# Canis lupus Eukaryotic translation initiation factor 4 gamma 1 (EIF4G1)

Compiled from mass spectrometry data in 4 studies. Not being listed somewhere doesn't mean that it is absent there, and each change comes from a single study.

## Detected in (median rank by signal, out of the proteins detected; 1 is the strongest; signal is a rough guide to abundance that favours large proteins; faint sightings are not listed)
endothelial colony-forming cells	rank 210 of 7200 (1 study)
SI-6 cells (Canis lupus familiaris with Influenza A virus)	rank 150 of 1300 (1 study)
MDCK cells (Canis lupus familiaris with Influenza A virus)	rank 160 of 1300 (1 study)
mammary tumor	rank 550 of 2000 (1 study)

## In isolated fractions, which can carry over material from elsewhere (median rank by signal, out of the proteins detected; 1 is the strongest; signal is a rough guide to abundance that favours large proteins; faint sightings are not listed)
jejunum, mucus	rank 770 of 3500 (1 study)
ileum, mucus	rank 850 of 3100 (1 study)
distal colon, mucus	rank 1000 of 3600 (1 study)